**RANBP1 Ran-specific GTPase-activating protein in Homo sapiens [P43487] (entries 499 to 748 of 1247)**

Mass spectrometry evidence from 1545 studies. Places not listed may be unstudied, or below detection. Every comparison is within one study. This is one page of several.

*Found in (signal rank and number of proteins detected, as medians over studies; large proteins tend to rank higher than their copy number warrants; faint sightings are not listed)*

- T47D cells [no. 720 of 4300 (8 studies, middle half 480 to 1200)]
- naive B cells [no. 640 of 3300 (2 studies, 560 to 720)]
- diffuse intrinsic pontine glioma cells [no. 570 of 2600 (1 study)]
- CD3+ T cells [no. 620 of 3100 (1 study)]
- placental villi [no. 640 of 3200 (1 study)]
- peripheral blood AML blasts [no. 840 of 5500 (1 study)]
- pancreatic stellate cells [no. 580 of 2600 (2 studies)]
- SNU-387 cells [no. 900 of 6300 (2 studies, 340 to 1500)]
- dermal microvascular endothelial cells [no. 930 of 6700 (2 studies, 250 to 1600)]
- HFF-1 cells [no. 780 of 4700 (4 studies, 420 to 1200)]
- giant cell tumor of bone cells [no. 960 of 7000 (1 study)]
- neutrophils [no. 610 of 2900 (5 studies, 370 to 790)]
- hippocampal graft (Homo sapiens with Mus musculus) [no. 1000 of 7600 (1 study)]
- cultured adipocytes [no. 890 of 6000 (1 study)]
- SCC13 cells [no. 760 of 4400 (1 study)]
- lung microvascular endothelial cells [no. 780 of 4600 (1 study)]
- adipose tissue mast cells [no. 630 of 3000 (1 study)]
- duodenum [no. 440 of 1500 (1 study)]
- brain microvascular endothelial cells [no. 810 of 4900 (5 studies, 310 to 990)]
- tonsil [no. 700 of 3600 (2 studies, 650 to 750)]
- ARPE-19 cells [no. 940 of 6600 (2 studies, 610 to 1300)]
- melanoma [no. 1000 of 7300 (3 studies, 240 to 1100)]
- inner foreskin [no. 280 of 580 (1 study)]
- hippocampus [no. 750 of 4100 (4 studies, 610 to 890)]
- iPSC-derived astrocytes (Homo sapiens with JC polyomavirus) [no. 1000 of 7600 (1 study)]
- ACH-3P cells [no. 600 of 2600 (1 study)]
- glioblastoma cells [no. 840 of 5000 (6 studies, 120 to 1100)]
- Hep3B2.1-7 cells [no. 960 of 6600 (1 study)]
- glioblastoma tumor [no. 660 of 3100 (1 study)]
- ventricular zone [no. 600 of 2600 (1 study)]
- fibroblasts (Homo sapiens with human cytomegalovirus) [no. 960 of 6600 (1 study)]
- induced neurons [no. 910 of 5900 (5 studies, 470 to 1100)]
- granulosa cells [no. 750 of 4000 (4 studies, 630 to 1300)]
- CA1 region of hippocampus [no. 870 of 5300 (1 study)]
- HFFF-TERT fibroblasts [no. 990 of 6900 (2 studies, 680 to 1300)]
- HFFF2 cells (Homo sapiens with Human betaherpesvirus 5) [no. 990 of 6800 (1 study)]
- TT cells [no. 1100 of 8100 (1 study)]
- HFFF-TERT fibroblasts (Homo sapiens with Vaccinia virus) [no. 1000 of 6900 (2 studies, 690 to 1300)]
- umbilical cord blood [no. 570 of 2200 (1 study)]
- SNU-423 cells [no. 990 of 6600 (1 study)]
- cancer-associated fibroblasts [no. 1000 of 6700 (2 studies, 600 to 1400)]
- peripheral blood leukocytes [no. 780 of 4100 (1 study)]
- outer foreskin [no. 300 of 600 (1 study)]
- skull bone marrow [no. 810 of 4300 (1 study)]
- H1792 cells [no. 660 of 2900 (1 study)]
- articular chondrocytes [no. 1000 of 7200 (1 study)]
- CD8+ T cells [no. 600 of 2400 (4 studies, 390 to 830)]
- coronary artery smooth muscle cells [no. 750 of 3600 (2 studies, 720 to 770)]
- brain organoids (Homo sapiens with Oropouche virus) [no. 900 of 5200 (1 study)]
- platelets [no. 700 of 3100 (7 studies, 460 to 1900)]
- induced hepatocytes [no. 960 of 5900 (1 study)]
- ascending colon [no. 600 of 2300 (1 study)]
- Huh1 cells [no. 970 of 5900 (2 studies, 360 to 1600)]
- primary hepatocytes [no. 890 of 4900 (3 studies, 810 to 1300)]
- BT-20 cells [no. 990 of 6000 (2 studies, 680 to 1300)]
- pancreatic duct-like organoids [no. 910 of 5200 (2 studies, 850 to 980)]
- blood neutrophils [no. 750 of 3500 (10 studies, middle half 510 to 890)]
- UMRC-2 cells [no. 620 of 2400 (1 study)]
- myoblasts [no. 660 of 2700 (2 studies, 370 to 960)]
- anterior lens capsule [no. 950 of 5500 (1 study)]
- cardiac organoids [no. 930 of 5200 (2 studies, 890 to 970)]
- BT-474 cells [no. 980 of 5800 (4 studies, 490 to 1500)]
- gingival crevicular fluid (Homo sapiens with microbial community) [no. 640 of 2500 (1 study)]
- skin mast cells [no. 700 of 2900 (1 study)]
- ovarian clear cell carcinoma cells [no. 1000 of 6100 (1 study)]
- synovial fibroblasts [no. 830 of 4100 (2 studies, 210 to 1400)]
- iPS cells [no. 750 of 3400 (5 studies, 360 to 850)]
- dorsal subventricular zone [no. 360 of 770 (1 study)]
- iPSC-derived endothelial cells [no. 1100 of 6700 (1 study)]
- stem cell-derived cerebral organoids [no. 970 of 5600 (1 study)]
- meibomian gland carcinoma cells [no. 800 of 3800 (1 study)]
- bone marrow mesenchymal stem cells [no. 830 of 4000 (3 studies, 340 to 1300)]
- low-grade serous ovarian carcinoma cell lines [no. 970 of 5500 (1 study)]
- U-87 MG cells [no. 940 of 5200 (4 studies, 330 to 1800)]
- A673 cells [no. 1000 of 5900 (2 studies, 480 to 1500)]
- bladder cancer cell lines [no. 920 of 4900 (1 study)]
- organotypic epidermis [no. 1100 of 6700 (1 study)]
- jejunal mucosa [no. 1100 of 6400 (1 study)]
- testis [no. 830 of 3900 (2 studies, 650 to 1000)]
- pheochromocytoma cells [no. 800 of 3600 (1 study)]
- KM12 cells [no. 990 of 5500 (2 studies, 980 to 1000)]
- hepatocyte-like cells [no. 770 of 3300 (1 study)]
- neuroepithelial stem cells [no. 760 of 3200 (1 study)]
- lateral ganglionic eminence [no. 370 of 770 (1 study)]
- transplanted colon organoids [no. 920 of 4700 (1 study)]
- cortical organoids [no. 870 of 4100 (4 studies, 190 to 1500)]
- circulating osteoprogenitor cells [no. 730 of 2900 (1 study)]
- MEG-01 cells [no. 1200 of 7300 (2 studies, 510 to 1800)]
- HFFF-TERT fibroblasts (Homo sapiens with human cytomegalovirus) [no. 1000 of 5800 (1 study)]
- liver sinusoidal endothelial cells [no. 1100 of 6800 (1 study)]
- RD cells (Homo sapiens with Enterovirus A71) [no. 700 of 2600 (1 study)]
- colorectal adenoma [no. 990 of 5200 (2 studies, 870 to 1100)]
- luminal progenitor cells [no. 1100 of 5800 (1 study)]
- bone marrow leukemic blasts [no. 650 of 2200 (1 study)]
- LN-229 cells [no. 620 of 2000 (2 studies, 520 to 720)]
- HepAD38 cells [no. 930 of 4400 (1 study)]
- dorsolateral prefrontal cortex [no. 750 of 2800 (1 study)]
- blood [no. 660 of 2200 (2 studies, 590 to 720)]
- mural thrombus [no. 590 of 1700 (1 study)]
- infrarenal aorta [no. 680 of 2300 (1 study)]
- JJN-3 cells [no. 1300 of 8400 (1 study)]
- oral squamous cell carcinoma tissue [no. 580 of 1700 (1 study)]
- breast tumor [no. 860 of 3700 (8 studies, middle half 740 to 1200)]
- bronchoalveolar lavage fluid [no. 820 of 3300 (2 studies, 790 to 840)]
- pancreatic tumor [no. 1000 of 5100 (4 studies, 820 to 2200)]
- aortic valve [no. 890 of 3800 (1 study)]
- osteoblasts [no. 1200 of 7100 (1 study)]
- tear fluid [no. 750 of 2700 (6 studies, 370 to 1100)]
- intestinal epithelial cell monolayers [no. 1100 of 5500 (1 study)]
- cardiac fibroblasts [no. 820 of 3200 (2 studies, 810 to 820)]
- naive pluripotent stem cells [no. 950 of 4300 (1 study)]
- RERF-LC-KJ cells [no. 830 of 3300 (1 study)]
- HCA2 fibroblasts [no. 650 of 2000 (1 study)]
- blood platelets [no. 740 of 2600 (4 studies, 610 to 1700)]
- bone marrow stromal cells [no. 780 of 2800 (2 studies, 700 to 860)]
- epidermis [no. 700 of 2300 (3 studies, 620 to 1500)]
- iPSC-derived macrophages [no. 990 of 4500 (4 studies, 630 to 1900)]
- foreskin fibroblasts [no. 810 of 3000 (3 studies, 600 to 990)]
- embryo [no. 510 of 1200 (1 study)]
- air-liquid interface bronchial epithelial cultures (Homo sapiens with Rhinovirus C) [no. 650 of 1900 (1 study)]
- UM-UC-3 cells [no. 960 of 4100 (2 studies, 220 to 1700)]
- temporal lobe [no. 920 of 3800 (1 study)]
- monocyte-derived macrophages [no. 980 of 4300 (9 studies, middle half 850 to 1300)]
- HFE145 cells [no. 730 of 2400 (1 study)]
- occipital cortex [no. 930 of 3800 (1 study)]
- bone marrow mesenchymal stromal cells [no. 1000 of 4800 (2 studies, 1000 to 1100)]
- nasal secretions [no. 560 of 1400 (1 study)]
- skin tumor [no. 1200 of 6500 (1 study)]
- cancer cell lines [no. 1300 of 6900 (2 studies, 630 to 1900)]
- endothelial cells [no. 790 of 2700 (2 studies, 390 to 1200)]
- UPMD2 cells [no. 860 of 3200 (1 study)]
- T2 cells [no. 1100 of 4700 (1 study)]
- motor cortex [no. 850 of 3000 (1 study)]
- HepaRG cells [no. 720 of 2200 (3 studies, 540 to 1400)]
- adrenal gland [no. 1200 of 6300 (3 studies, 1200 to 3000)]
- 92-1 cells [no. 840 of 2900 (1 study)]
- skeletal muscle organoids [no. 470 of 920 (1 study)]
- blood serum [no. 560 of 1300 (1 study)]
- prefrontal cortex [no. 1400 of 8500 (1 study)]
- fibroblasts (Homo sapiens with Murine respirovirus) [no. 1300 of 7300 (1 study)]
- thrombus [no. 750 of 2300 (1 study)]
- esophageal epithelium [no. 780 of 2500 (1 study)]
- lung tumor [no. 1100 of 4700 (5 studies, 620 to 1600)]
- thyroid gland [no. 990 of 4000 (3 studies, 750 to 1400)]
- myoblasts (Homo sapiens with Zika virus) [no. 900 of 3300 (1 study)]
- urothelial cells [no. 1400 of 7500 (1 study)]
- esophagus [no. 920 of 3400 (5 studies, 560 to 1600)]
- C-33 A cells [no. 580 of 1400 (1 study)]
- vertebra bone marrow [no. 1200 of 5400 (1 study)]
- medial ganglionic eminence [no. 440 of 760 (1 study)]
- lung [no. 930 of 3400 (9 studies, middle half 750 to 1100)]
- H4 cells [no. 1100 of 5100 (1 study)]
- ovary [no. 960 of 3600 (2 studies, 700 to 1200)]
- paraganglioma [no. 950 of 3500 (1 study)]
- PEO1 cells [no. 1300 of 6300 (1 study)]
- colorectal tumor [no. 1000 of 4000 (5 studies, 570 to 2200)]
- brain [no. 1100 of 4700 (5 studies, 800 to 1600)]
- lymph node [no. 730 of 2000 (1 study)]
- bone marrow stromal stem cells [no. 990 of 3700 (1 study)]
- endometrial organoids [no. 530 of 1100 (1 study)]
- A549-hACE2 cells (Homo sapiens with Severe acute respiratory syndrome coronavirus 2) [no. 1300 of 6700 (1 study)]
- femoral artery [no. 990 of 3600 (1 study)]
- CD4+CCR6+ T cells [no. 1200 of 5000 (1 study)]
- UPMM3 cells [no. 940 of 3200 (1 study)]
- iPSC-derived astrocytes [no. 1400 of 6800 (4 studies, 950 to 4400)]
- peripheral blood leukemia cells [no. 1200 of 5600 (3 studies, 840 to 1500)]
- exocrine pancreas [no. 1300 of 5800 (2 studies, 960 to 1600)]
- MCF7-TR cells [no. 600 of 1300 (1 study)]
- prostate [no. 840 of 2500 (3 studies, 830 to 1200)]
- RH36 cells [no. 1100 of 4300 (1 study)]
- placenta [no. 760 of 2100 (2 studies, 520 to 1000)]
- pancreatic tumor epithelium [no. 950 of 3200 (1 study)]
- OCI-Ly1 cells [no. 1500 of 7900 (1 study)]
- iPSC-derived microglia [no. 1400 of 6500 (3 studies, 1200 to 1500)]
- anus [no. 870 of 2600 (1 study)]
- colon [no. 1100 of 4400 (7 studies, 560 to 1500)]
- A549-hACE2 cells [no. 1400 of 6700 (1 study)]
- gingival epithelial cells [no. 580 of 1100 (1 study)]
- pelvis bone marrow [no. 1300 of 5500 (1 study)]
- thyroid [no. 760 of 1900 (1 study)]
- NCM460 cells [no. 640 of 1300 (1 study)]
- urinary bladder [no. 1200 of 4600 (1 study)]
- ABC-1 cells [no. 1000 of 3300 (1 study)]
- stem cell-derived cardiomyocyte aggregates [no. 1100 of 4000 (1 study)]
- SF188 cells [no. 920 of 2800 (1 study)]
- olfactory bulb [no. 920 of 2700 (1 study)]
- ovarian carcinoma [no. 1200 of 4400 (1 study)]
- PC-3 and PC-3M cells [no. 900 of 2600 (1 study)]
- pericytes [no. 1400 of 6500 (1 study)]
- skin [no. 1000 of 3400 (9 studies, middle half 900 to 1100)]
- medulla oblongata [no. 960 of 2900 (1 study)]
- patient-derived tumoroids [no. 1400 of 6600 (1 study)]
- jejunal enterocytes [no. 1400 of 6200 (1 study)]
- differentiated neurons [no. 1000 of 3200 (1 study)]
- UPMM2 cells [no. 980 of 3000 (1 study)]
- pancreatic ductal adenocarcinoma xenograft (Homo sapiens with Mus musculus) [no. 950 of 2800 (1 study)]
- amnion [no. 830 of 2100 (1 study)]
- pancreatic tumor stroma [no. 790 of 1900 (1 study)]
- internal thoracic artery endothelial cells [no. 990 of 3000 (1 study)]
- AML blasts [no. 1400 of 5800 (2 studies, 800 to 2000)]
- cerebral cortex [no. 1200 of 4600 (6 studies, 590 to 1800)]
- lymphoblastoid cells [no. 1100 of 3600 (2 studies, 730 to 1500)]
- thoracic aorta [no. 1500 of 6800 (1 study)]
- SGBS preadipocytes [no. 930 of 2600 (1 study)]
- amygdala [no. 760 of 1700 (1 study)]
- proximal colon [no. 720 of 1600 (1 study)]
- cerebellar white matter [no. 550 of 890 (1 study)]
- colon submucosa/wall [no. 1000 of 3000 (1 study)]
- distal colon [no. 730 of 1600 (1 study)]
- breast [no. 1200 of 4200 (4 studies, 990 to 2600)]
- HFFF2 cells [no. 1500 of 6700 (1 study)]
- brown adipocytes [no. 1000 of 3100 (1 study)]
- CHLA-266 cells [no. 970 of 2700 (1 study)]
- cervical squamous cell carcinoma cells [no. 1500 of 6300 (1 study)]
- NCI-H929 cells [no. 1700 of 8500 (1 study)]
- ileum [no. 1100 of 3500 (1 study)]
- monocyte-derived dendritic cells [no. 860 of 2100 (1 study)]
- maternal-fetal contact region [no. 660 of 1200 (1 study)]
- sperm [no. 1300 of 4500 (6 studies, 720 to 2200)]
- A549 cells (Homo sapiens with Human adenovirus C serotype 5) [no. 1400 of 5600 (1 study)]
- parietal cortex [no. 1100 of 3700 (1 study)]
- spleen [no. 1100 of 3200 (1 study)]
- pancreas [no. 1100 of 3600 (6 studies, 750 to 2700)]
- HCCLM3 cells [no. 1500 of 5800 (1 study)]
- gingiva [no. 720 of 1400 (1 study)]
- BT12 cells [no. 930 of 2400 (1 study)]
- K029A cells [no. 1600 of 6600 (1 study)]
- LM2 cells [no. 1700 of 7400 (1 study)]
- cultured breast cell line [no. 1600 of 6900 (1 study)]
- seminal vesicle [no. 840 of 1800 (1 study)]
- striatum [no. 570 of 840 (1 study)]
- nasal epithelium ALI culture [no. 1300 of 4300 (1 study)]
- subcutaneous adipose tissue [no. 1100 of 3100 (4 studies, 730 to 1500)]
- temporal cortex [no. 1400 of 4800 (2 studies, 1200 to 1600)]
- gingival crevicular fluid [no. 590 of 880 (1 study)]
- SiHa cells [no. 750 of 1400 (1 study)]
- metastatic tumor [no. 910 of 2100 (1 study)]
- fibroblastic foci [no. 1000 of 2700 (1 study)]
- olfactory mucosa [no. 1200 of 3300 (1 study)]
- cortical plate [no. 1000 of 2600 (1 study)]
- NCI-H838 cells [no. 1200 of 3100 (1 study)]
- glioblastoma primary cells [no. 1200 of 3200 (1 study)]
- liver [no. 1400 of 4700 (19 studies, middle half 1100 to 1900)]
- left ventricle myocardium [no. 1100 of 2700 (1 study)]
- Tig120 fibroblasts [no. 1200 of 3500 (1 study)]
- nasal epithelium ALI culture (Homo sapiens with Severe acute respiratory syndrome coronavirus 2) [no. 1400 of 4300 (1 study)]
- carotid atherosclerotic plaque [no. 850 of 1600 (1 study)]
- cardiac microtissue [no. 1200 of 3300 (1 study)]
- sputum [no. 1100 of 2600 (1 study)]
- meningioma [no. 990 of 2100 (1 study)]